## Rattus norvegicus Ogfr (Opioid growth factor receptor)

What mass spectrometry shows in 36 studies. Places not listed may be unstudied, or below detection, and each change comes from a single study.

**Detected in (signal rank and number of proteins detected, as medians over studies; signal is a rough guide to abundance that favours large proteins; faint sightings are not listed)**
• RCS cells [no. 660 of 3400 (1 study)]
• INS-1 cells [no. 1200 of 5000 (1 study)]
• INS-1E cells [no. 1500 of 6300 (2 studies, 1500 to 1600)]
• nucleus accumbens [no. 1600 of 5900 (2 studies, 880 to 2200)]
• PC12 cells [no. 1200 of 3600 (3 studies, 820 to 1700)]
• cultured neuronal cells [no. 2200 of 6300 (1 study)]
• heart primordium [no. 2500 of 7200 (1 study)]
• astrocytes [no. 1800 of 3700 (1 study)]
• cortical neurons [no. 2000 of 4700 (1 study)]
• cardiomyocytes [no. 2000 of 4700 (2 studies, 2000 to 2100)]
• INS-1 832/13 cells [no. 1800 of 3200 (1 study)]
• liver [no. 2700 of 5900 (2 studies, 2200 to 3200)]
• frontal cortex [no. 2500 of 4800 (1 study)]
• kidney [no. 3300 of 7300 (3 studies, 3100 to 3300)]
• lung [no. 3500 of 7600 (2 studies, 2900 to 4100)]
• thymus [no. 2600 of 3800 (1 study)]
• testis [no. 3200 of 5600 (1 study)]
• NR8383 cells [no. 3400 of 6000 (1 study)]
• primitive heart tube [no. 3800 of 7100 (1 study)]
• hippocampus [no. 4300 of 8500 (2 studies, 3800 to 4800)]
• trigeminal ganglion [no. 3300 of 4800 (1 study)]
• neurointermediate lobe of pituitary [no. 4100 of 7400 (2 studies, 3900 to 4400)]
• spinal cord [no. 3900 of 6000 (2 studies, 3000 to 4700)]
• heart [no. 4100 of 6500 (2 studies, 4000 to 4200)]
• bone marrow mesenchymal stromal cells [no. 5100 of 7300 (1 study)]

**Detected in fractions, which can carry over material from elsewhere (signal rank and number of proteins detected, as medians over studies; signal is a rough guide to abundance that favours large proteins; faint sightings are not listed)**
• INS-1E cells, cytoplasm [no. 800 of 6800 (1 study)]

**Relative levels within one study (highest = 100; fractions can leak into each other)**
• tumor cell spheroids 100, angiotumoroids 83, microvascular fragment spheroids 49
• fractions of INS-1E cells: cytoplasm 100, whole 37, membranes 2, nucleus 1

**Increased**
• angiotumoroids of primary rat breast tumor cells co-cultured with adipose-derived microvascular fragments in low-attachment culture vs spheroids of rat adipose-derived microvascular fragments grown in low-attachment culture | angiotumoroid (tumor cells plus microvascular fragments) vs microvascular fragment spheroid | 1.7x (n=4)
• left ventricular myocardium of adult male Sprague-Dawley rats | 4 h after 13.5 min ischemia-reperfusion vs early time point, without preconditioning | 1.9x (n=8)

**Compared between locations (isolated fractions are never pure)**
• Rattus norvegicus INS-1E cells | cytoplasm vs total lysate | 2.1x higher (n=3)
• Rattus norvegicus INS-1E cells | membrane fraction vs total lysate | 23x lower (n=3)
• Rattus norvegicus INS-1E cells | nucleus vs total lysate | 26x lower (n=3)

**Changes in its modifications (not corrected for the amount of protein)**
• S473 phosphorylation (Q9QXY4): differentiated rat L6 myotubes | hyperosmotic stress vs untreated | 1.7x higher (n=3)